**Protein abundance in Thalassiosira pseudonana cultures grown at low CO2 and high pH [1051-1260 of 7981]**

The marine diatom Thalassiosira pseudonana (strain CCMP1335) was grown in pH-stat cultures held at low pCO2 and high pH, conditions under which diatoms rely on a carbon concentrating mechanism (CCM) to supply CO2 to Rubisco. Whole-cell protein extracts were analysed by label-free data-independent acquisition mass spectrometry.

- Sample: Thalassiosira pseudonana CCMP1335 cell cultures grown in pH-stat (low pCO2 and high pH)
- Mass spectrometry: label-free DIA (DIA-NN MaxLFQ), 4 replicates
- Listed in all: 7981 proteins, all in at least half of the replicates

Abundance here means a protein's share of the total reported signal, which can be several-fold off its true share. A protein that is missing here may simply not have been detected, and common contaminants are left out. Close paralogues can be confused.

- THAPSDRAFT_6089 (Uncharacterized protein); 110 ppm
- THAPSDRAFT_10052 (Uncharacterized protein); 110 ppm
- THAPSDRAFT_20812 (Uncharacterized protein); 110 ppm
- THAPSDRAFT_33161 (Prokaryotic-type class I peptide chain release factors domain-containing protein); 110 ppm
- THAPSDRAFT_1049 (Oxidoreductase); 110 ppm
- THAPSDRAFT_1841 (RRM domain-containing protein); 110 ppm
- THAPSDRAFT_24527 (RuvB-like helicase); 110 ppm
- THAPS_6996 (Fumarylacetoacetase-like C-terminal domain-containing protein); 110 ppm
- THAPSDRAFT_40627 (Serine/threonine-protein phosphatase); 110 ppm
- THAPS_13982 (ATP-dependent RNA helicase); 110 ppm
- THAPSDRAFT_1880 (AMP-dependent synthetase/ligase domain-containing protein); 110 ppm
- CLPC1 (Member of the clp superfamily, regulatory gamma subunit); 110 ppm
- THAPSDRAFT_7937 (Adenylate cyclase); 110 ppm
- THAPSDRAFT_843 (Rab-type small G protein); 110 ppm
- THAPSDRAFT_39864 (RNA helicase); 110 ppm
- THAPSDRAFT_5380 (Uncharacterized protein); 100 ppm
- THAPSDRAFT_1586 (Urease accessory protein UreD); 100 ppm
- THAPSDRAFT_26002 (NADH dehydrogenase); 100 ppm
- THAPSDRAFT_22389 (Uncharacterized protein); 100 ppm
- rpoC1 (DNA-directed RNA polymerase subunit beta'); 100 ppm
- THAPSDRAFT_9569 (Uncharacterized protein); 100 ppm
- THAPSDRAFT_5632 (Methyltransferase type 11 domain-containing protein); 100 ppm
- CPF3 (Cryptochrome DASH); 100 ppm
- THAPSDRAFT_7478 (Rhodanese domain-containing protein); 100 ppm
- THAPSDRAFT_25708 (Uncharacterized protein); 100 ppm
- THAPSDRAFT_24876 (Rubredoxin-like domain-containing protein); 100 ppm
- THAPSDRAFT_20893 (Uncharacterized protein); 100 ppm
- MSA1 (peptide-methionine (S)-S-oxide reductase); 100 ppm
- THAPSDRAFT_27836 (chitin synthase); 100 ppm
- THAPSDRAFT_4516 (Uncharacterized protein); 100 ppm
- THAPSDRAFT_18220 (Uncharacterized protein); 100 ppm
- THAPSDRAFT_268678 (DnaJ homolog subfamily C member 2); 100 ppm
- THAPSDRAFT_33589 (Brix domain-containing protein); 100 ppm
- SNF1 (non-specific serine/threonine protein kinase); 100 ppm
- THAPSDRAFT_32874 (Superoxide dismutase); 100 ppm
- THAPSDRAFT_40496 (Transmembrane 9 superfamily member); 100 ppm
- THAPSDRAFT_1429 (SET domain-containing protein); 100 ppm
- THAPSDRAFT_268559 (Nucleolar gtp-binding protein 1); 100 ppm
- desO (Delta-8 fatty acid desaturase); 100 ppm
- SMT1 (Methyltransferase); 100 ppm
- THAPSDRAFT_22467 (tRNA (guanine(10)-N(2))-methyltransferase); 100 ppm
- PPI2 (Peptidyl-prolyl cis-trans isomerase); 100 ppm
- THAPSDRAFT_39841 (ATPase ASNA1 homolog); 100 ppm
- THAPSDRAFT_15267 (NADP-dependent oxidoreductase domain-containing protein); 100 ppm
- THAPSDRAFT_4604 (Uncharacterized protein); 100 ppm
- THAPSDRAFT_270229 (plastoquinol--plastocyanin reductase); 100 ppm
- THAPSDRAFT_26403 (GST C-terminal domain-containing protein); 100 ppm
- THAPS_269316 (Acyl-coenzyme A dehydrogenase); 100 ppm
- KAS3 (beta-ketoacyl-[acyl-carrier-protein] synthase III); 100 ppm
- THAPSDRAFT_7546 (Prolyl endopeptidase); 100 ppm
- THAPSDRAFT_31759 (Cell division protein FtsZ); 100 ppm
- THAPSDRAFT_34730 (Short chain dehydrogenase); 100 ppm
- THAPSDRAFT_21033 (Lipoyl-binding domain-containing protein); 100 ppm
- THAPSDRAFT_bd937 (Chalcone isomerase domain-containing protein); 100 ppm
- THAPSDRAFT_14140 (Thioredoxin domain-containing protein); 100 ppm
- THAPSDRAFT_3233 (TPM domain-containing protein); 100 ppm
- THAPSDRAFT_23818 (Uncharacterized protein); 100 ppm
- THAPSDRAFT_42320 (Charged multivesicular body protein 5); 100 ppm
- THAPSDRAFT_264773 (ABC transporter); 100 ppm
- THAPSDRAFT_26545 (DNA replication licensing factor MCM6); 99 ppm
- THAPSDRAFT_8044 (Uncharacterized protein); 99 ppm
- TPS1 (tryptophan--tRNA ligase); 99 ppm
- THAPSDRAFT_bd1709 (Protein arginine N-methyltransferase domain-containing protein); 99 ppm
- THAPSDRAFT_8533 (Uncharacterized protein); 99 ppm
- THAPSDRAFT_2826 (Prolyl 4-hydroxylase alpha subunit domain-containing protein); 99 ppm
- THAPSDRAFT_bd93 (Uncharacterized protein); 99 ppm
- THAPS_6672 (Uncharacterized protein); 99 ppm
- THAPSDRAFT_25242 (60S ribosomal protein L29); 99 ppm
- THAPSDRAFT_13482 (UTP-monosaccharide-1-phosphate uridylyltransferase); 99 ppm
- THAPSDRAFT_25735 (Copper transporter); 99 ppm
- THAPSDRAFT_22627 (Small ribosomal subunit protein mS29); 99 ppm
- THAPSDRAFT_10140 (Uncharacterized protein); 98 ppm
- THAPSDRAFT_40028 (arginine--tRNA ligase); 98 ppm
- THAPSDRAFT_20719 (Arf-GAP domain-containing protein); 98 ppm
- DNA_TopoIV (DNA topoisomerase (ATP-hydrolyzing)); 98 ppm
- THAPSDRAFT_26806 (U5 small nuclear ribonucleoprotein, U5 snRNP); 98 ppm
- THAPSDRAFT_38672 (Uncharacterized protein); 98 ppm
- THAPSDRAFT_37444 (Sterol-c-methyltransferase); 97 ppm
- THAPSDRAFT_270227 (Plastid division protein FtsZ); 97 ppm
- THAPSDRAFT_20866 (Uncharacterized protein); 97 ppm
- RPB21 (DNA-directed RNA polymerase subunit beta); 97 ppm
- THAPSDRAFT_2343 (Secreted protein); 97 ppm
- THAPS_23587 (Uncharacterized protein); 97 ppm
- THAPSDRAFT_261756 (Membrane alanine aminopeptidase); 97 ppm
- THAPSDRAFT_bd804 (Calcyclin-binding protein); 97 ppm
- THAPSDRAFT_21027 (DDT domain-containing protein); 97 ppm
- desK (Delta-4 fatty acid desaturase); 97 ppm
- THAPSDRAFT_bd1757 (DUF305 domain-containing protein); 97 ppm
- THAPSDRAFT_42000 (Tyrosine--tRNA ligase); 96 ppm
- THAPSDRAFT_4624 (Uncharacterized protein); 96 ppm
- RT16 (RT16, ribosomal protein 16 mitochondrial small ribosomal subunit); 96 ppm
- THAPSDRAFT_39936 (Serine/threonine-protein phosphatase); 96 ppm
- THAPSDRAFT_24216 (Uncharacterized protein); 96 ppm
- THAPSDRAFT_17468 (Casein kinase II subunit beta); 96 ppm
- THAPS_6894 (Pirin); 96 ppm
- THAPSDRAFT_262854 (CBS domain-containing protein); 95 ppm
- APG2 (AP-1 complex subunit gamma); 95 ppm
- CTS1 (cysteine--tRNA ligase); 95 ppm
- Rpb8 (DNA-directed RNA polymerases I, II, and III subunit RPABC3); 95 ppm
- THAPSDRAFT_25279 (T-complex protein 1 zeta subunit); 95 ppm
- THAPSDRAFT_263707 (Mitochondrial carrier); 95 ppm
- THAPSDRAFT_42508 (Chromatin assembly factor); 95 ppm
- THAPSDRAFT_23685 (WSC domain-containing protein); 95 ppm
- THAPSDRAFT_37970 (Mitochondrial carrier protein); 95 ppm
- THAPSDRAFT_34742 (Peptidyl-prolyl cis-trans isomerase); 94 ppm
- THAPS_28998 (Aldo-keto oxidoreductase); 94 ppm
- THAPSDRAFT_269395 (PDZ domain-containing protein); 94 ppm
- THAPSDRAFT_40985 (CP-type G domain-containing protein); 94 ppm
- THAPSDRAFT_261226 (Thylakoid lumenal 17.4 kDa protein, chloroplast); 94 ppm
- THAPSDRAFT_20889 (Amino acid transporter transmembrane domain-containing protein); 94 ppm
- THAPSDRAFT_25047 (Uncharacterized protein); 94 ppm
- THAPSDRAFT_24284 (Uncharacterized protein); 93 ppm
- THAPSDRAFT_5362 (Plastid lipid-associated protein/fibrillin conserved domain-containing protein); 93 ppm
- ACS2_2 (Acetyl-coenzyme A synthetase); 93 ppm
- ARF5 (ADP-ribosylation factor like protein); 93 ppm
- THAPSDRAFT_38890 (Mitochondrial carrier protein); 93 ppm
- THAPSDRAFT_18462 (GOLD domain-containing protein); 93 ppm
- THAPSDRAFT_13909 (Eh domain-containing protein); 92 ppm
- THAPSDRAFT_21911 (Uncharacterized protein); 92 ppm
- THAPSDRAFT_1584 (Peptidyl-prolyl cis-trans isomerase); 92 ppm
- THAPSDRAFT_38574 (J domain-containing protein); 92 ppm
- THAPSDRAFT_25022 (AMP-dependent synthetase/ligase domain-containing protein); 92 ppm
- THAPSDRAFT_34104 (peptidylprolyl isomerase); 92 ppm
- THAPSDRAFT_25721 (SET domain-containing protein); 92 ppm
- cob (Cytochrome b); 92 ppm
- PSB3 (Proteasome subunit beta); 92 ppm
- THAPSDRAFT_3461 (tryptophan--tRNA ligase); 92 ppm
- LSM4 (U6 snRNA-associated Sm-like protein LSm4); 92 ppm
- THAPSDRAFT_256250 (Fructose-1,6-bisphosphatase, cytosolic); 92 ppm
- THAPSDRAFT_bd1120 (Large ribosomal subunit protein mL43); 92 ppm
- THAPSDRAFT_4700 (Uncharacterized protein); 92 ppm
- THAPS_23330 (Uncharacterized protein); 92 ppm
- THAPSDRAFT_4891 (Tyrosine specific protein phosphatases domain-containing protein); 92 ppm
- THAPSDRAFT_21929 (Uncharacterized protein); 92 ppm
- THAPSDRAFT_10273 (At2g23090-like zinc-binding domain-containing protein); 91 ppm
- THAPSDRAFT_270370 (FAD-binding domain-containing protein); 91 ppm
- THAPS_28865 (Protein kinase domain-containing protein); 91 ppm
- THAPSDRAFT_23085 (CID domain-containing protein); 91 ppm
- THAPSDRAFT_261287 (Translation initiation factor sui1-like protein); 91 ppm
- SEC61-2 (Protein transportor); 91 ppm
- THAPSDRAFT_36407 (indole-3-glycerol-phosphate synthase); 91 ppm
- THAPSDRAFT_4536 (Uncharacterized protein); 91 ppm
- THAPSDRAFT_22253 (WW domain-containing protein); 91 ppm
- THAPS_23341 (Uncharacterized protein); 91 ppm
- THAPSDRAFT_23225 (Uncharacterized protein); 90 ppm
- THAPSDRAFT_985 (Uncharacterized protein); 90 ppm
- THAPSDRAFT_9605 (Uncharacterized protein); 90 ppm
- THAPSDRAFT_31014 (Mu subunit of AP4-like protein); 90 ppm
- THAPSDRAFT_6483 (DUF2061 domain-containing protein); 90 ppm
- THAPSDRAFT_bd1542 (Importin N-terminal domain-containing protein); 90 ppm
- THAPSDRAFT_35896 (Methylthioribose-1-phosphate isomerase); 90 ppm
- THAPSDRAFT_bd1828 (Methyltransferase domain-containing protein); 90 ppm
- THAPSDRAFT_28592 (Homoserine kinase); 90 ppm
- THAPSDRAFT_21654 (Uncharacterized protein); 90 ppm
- THAPSDRAFT_5319 (Dipeptidyl-peptidase IV); 89 ppm
- THAPSDRAFT_21768 (Endonuclease/exonuclease/phosphatase domain-containing protein); 89 ppm
- THAPSDRAFT_28217 (FACT complex subunit); 89 ppm
- THAPSDRAFT_268714 (Tr-type G domain-containing protein); 89 ppm
- THAPSDRAFT_4402 (Peptidyl-prolyl cis-trans isomerase); 89 ppm
- THAPS_596 (Clathrin/coatomer adaptor adaptin-like N-terminal domain-containing protein); 89 ppm
- THAPSDRAFT_263655 (FAD dependent oxidoreductase domain-containing protein); 89 ppm
- RPN11 (26S proteasome regulatory subunit); 89 ppm
- THAPSDRAFT_24352 (Uncharacterized protein); 89 ppm
- clpP (ATP-dependent Clp protease proteolytic subunit); 89 ppm
- THAPSDRAFT_24715 (Uncharacterized protein); 89 ppm
- THAPSDRAFT_21723 (J domain-containing protein); 89 ppm
- THAPSDRAFT_261777 (Eukaryotic translation initiation factor eIF4G); 88 ppm
- THAPSDRAFT_263947 (Chromodomain-helicase); 88 ppm
- THAPSDRAFT_337 (Tr-type G domain-containing protein); 88 ppm
- THAPSDRAFT_36310 (CAAX prenyl protease); 88 ppm
- MTS (Probable methionyl-trna synthetase); 88 ppm
- SDH1 (Succinate dehydrogenase [ubiquinone] iron-sulfur subunit, mitochondrial); 88 ppm
- THAPSDRAFT_32211 (G10 protein); 88 ppm
- THAPSDRAFT_20945 (Mitochondrial import inner membrane translocase subunit TIM22); 88 ppm
- RPB5 (RPB5,-like protein to RNA polymerase i); 88 ppm
- THAPSDRAFT_270391 (Sedoheptulose-1,7-bisphosphatase, chloroplastic); 87 ppm
- THAPSDRAFT_5078 (histidine--tRNA ligase); 87 ppm
- THAPSDRAFT_bd1880 (Chitin-binding type-3 domain-containing protein); 87 ppm
- THAPSDRAFT_25753 (phosphopentomutase); 87 ppm
- THAPSDRAFT_5785 (Uncharacterized protein); 87 ppm
- THAPSDRAFT_21282 (Uncharacterized protein); 87 ppm
- THAPSDRAFT_33906 (J domain-containing protein); 87 ppm
- THAPSDRAFT_268644 (polyribonucleotide nucleotidyltransferase); 87 ppm
- THAPSDRAFT_263399 (Cytochrome P450); 86 ppm
- THAPSDRAFT_36986 (Uncharacterized protein); 86 ppm
- THAPSDRAFT_7805 (NADP-dependent oxidoreductase domain-containing protein); 86 ppm
- THAPSDRAFT_24834 (Uncharacterized protein); 86 ppm
- THAPSDRAFT_28710 (RING-type E3 ubiquitin transferase); 86 ppm
- THAPSDRAFT_9405 (Cytochrome b561 bacterial/Ni-hydrogenase domain-containing protein); 85 ppm
- THAPSDRAFT_25485 (Uncharacterized protein); 85 ppm
- THAPSDRAFT_25815 (K Homology domain-containing protein); 85 ppm
- THAPSDRAFT_12187 (Uncharacterized protein); 85 ppm
- THAPSDRAFT_8862 (Plastid lipid-associated protein/fibrillin conserved domain-containing protein); 85 ppm
- THAPSDRAFT_5928 (Uncharacterized protein); 85 ppm
- THAPSDRAFT_21102 (Sulfotransferase domain-containing protein); 85 ppm
- THAPSDRAFT_263880 (tRNA-binding domain-containing protein); 85 ppm
- THAPSDRAFT_22883 (Uncharacterized protein); 85 ppm
- THAPSDRAFT_23847 (TraB family protein); 85 ppm
- THAPSDRAFT_13884 (ABC-transporter like protein); 85 ppm
- THAPSDRAFT_11460 (Uncharacterized protein); 85 ppm
- THAPSDRAFT_1685 (Uncharacterized protein); 85 ppm
- THAPSDRAFT_22279 (SAP domain-containing protein); 85 ppm
- THAPSDRAFT_261973 (Uncharacterized protein); 85 ppm
- THAPSDRAFT_24759 (Uncharacterized protein); 84 ppm
- THAPSDRAFT_37576 (Uncharacterized protein); 84 ppm
- THAPSDRAFT_22252 (Uncharacterized protein); 84 ppm
- THAPSDRAFT_23126 (Uncharacterized protein); 84 ppm
- THAPS_35409 (Cytochrome c peroxidase, mitochondrial); 84 ppm
- MCT1 (Malonyl coa-acyl carrier protein transacylase); 84 ppm
- THAPSDRAFT_18198 (RRM domain-containing protein); 84 ppm